Title: yciU – Putative double-stranded DNA mimic protein YciU, Escherichia coli [P0A8L7]

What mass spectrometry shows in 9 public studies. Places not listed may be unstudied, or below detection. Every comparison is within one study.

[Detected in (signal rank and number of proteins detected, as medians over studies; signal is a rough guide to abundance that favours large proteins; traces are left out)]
cultured cells (Escherichia coli with Escherichia phage hildybeyeler) [rank 1500 of 2400 (1 study)]
cultured cells [rank 1600 of 2500 (5 studies, 780 to 1800)]
biofilm [rank 1600 of 2400 (1 study)]
cultured cells (Escherichia coli with Escherichia virus T7) [rank 1700 of 2700 (1 study)]

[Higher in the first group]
Escherichia coli BW25113 cultures carrying the pMW118 vector; ssrA deletion vs wild type, both with pMW118 vector: quantified only in ΔssrA (n=3)